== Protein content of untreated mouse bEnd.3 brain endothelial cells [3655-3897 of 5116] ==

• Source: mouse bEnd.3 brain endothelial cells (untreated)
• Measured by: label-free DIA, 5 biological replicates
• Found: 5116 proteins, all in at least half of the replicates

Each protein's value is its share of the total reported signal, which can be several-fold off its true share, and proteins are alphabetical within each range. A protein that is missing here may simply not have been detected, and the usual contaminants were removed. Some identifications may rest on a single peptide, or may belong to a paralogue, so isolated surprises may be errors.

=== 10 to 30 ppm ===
• Abitram
• Ahctf1
• Akr1c13
• Akt2
• Aldh7a1
• Als2cl
• Amfr
• Anapc7
• Antxr2
• Arhgap35
• Arhgap6
• Ash2l
• Atl2
• Atpaf2
• Auh
• Bcas2
• Bcs1l
• Bet1l
• Bloc1s1
• Bop1
• Bri3bp
• Calhm2
• Carmil1
• Cbs
• Ccdc43
• Ccnh
• Ccny
• Cdc27
• Chmp6
• Chmp7
• Cisd2
• Cks1b
• Clpb
• Cnot10
• Cnot7
• Cnot8
• Coa6
• Cobll1
• Cog8
• Commd8
• Coq6
• Coq9
• Cox18
• Cox20
• Cpq
• Cpsf4
• Csnk1g1
• Csnk1g2/Csnk1g3
• Ctu2
• Cul4a
• Cwc15
• Cybc1
• Dap
• Dctpp1
• Dennd10
• Dennd5a
• Derpc
• Dgke
• Dhx57
• Dido1
• Dtd1
• Ears2
• Elp2
• Emcn
• Exoc3l1
• Exoc6b
• Exog
• Exosc1
• Fbln2
• Fbxo3
• Fes
• Fez2
• Flt4
• Fn3krp
• Foxp1
• Fry
• Fstl1
• Fto
• Fyco1
• Gabpb1
• Galnt7
• Gatad2a
• Gga3
• Ggact
• Gimap9
• Gna13
• Gng5
• Golga4
• Gramd4
• Guf1
• H2az1/H2az2
• H6pd
• Heatr5b
• Heg1
• Hmgcs1
• Hyal2
• Igf2r
• Ikbkb
• Ints2
• Ints8
• Ints9
• Irf9
• Itm2b
• Itprid2
• Kcmf1
• Kctd10
• Kdm2a
• Kgd4
• Kif15
• Kifc1
• Klhl22
• Klhl9
• Lclat1
• Lemd3
• Lig3
• Lrch1
• Lrrfip2
• Lsg1
• Mapk8ip3
• Mbd2
• Med10
• Med16
• Mertk
• Mfn1
• Mgll
• Mlst8
• Mmgt1
• Mrm3
• Mrpl20
• Mrpl44
• Mrps14
• Mrps15
• Mrps2
• Mrps31
• Mtres1
• Mtss1
• Naa38
• Ndel1
• Ndufa3
• Ndufaf5
• Ndufb1
• Nedd1
• Neo1
• Nfkbia
• Nfkbib
• Ngly1
• Nob1
• Nosip
• Nrde2
• Ntan1
• Os9
• Osbpl2
• Osbpl5
• Otulin
• Parp14
• Phax
• Pla2g6
• Pon2
• Postn
• Ppil2
• Ppil3
• Ppm1b
• Ppp1r21
• Ppp2r2d
• Ppp4r3a
• Ppp4r3b
• Ppwd1
• Prxl2a
• Ptpn9
• Q9CRC3, UPF0235 protein C15orf40 homolog
• Rab2b
• Rab34
• Rabgef1
• Raet1b
• Ranbp9
• Rasa3
• Rbm5
• Rbm7
• Rex1bd
• Rgl3
• Rhob
• Rnf214
• Rnf31
• Rprd2
• Rufy3
• Scamp2
• Scly
• Sdcbp
• Sdhaf2
• Sdhaf4
• Shroom2
• Sil1
• Sipa1l2
• Slc25a40
• Slc25a51
• Slc30a9
• Slc5a3
• Smug1
• Soat1
• Sox18
• Stard13
• Ston1
• Sympk
• Tacc1
• Tbc1d2
• Tcf12
• Tecpr1
• Tfip11
• Timeless
• Tinagl1
• Tmem186
• Tmem223
• Tmem259
• Tnfrsf10b
• Tor3a
• Trappc11
• Trip4
• Trmt10c
• Trmt5
• Tut7
• Tvp23b
• Ube2h
• Ube2l6
• Ube2s
• Ube4a
• Ubl5
• Ufsp2
• Uhrf1
• Uqcc1
• Use1
• Ushbp1
• Usp46
• Vash1
• Vav3
• Vmac
• Vmp1
• Vps33b
• Wdr12
• Wfs1
• Xrcc6
• Yipf5
• Yy1
• Znf638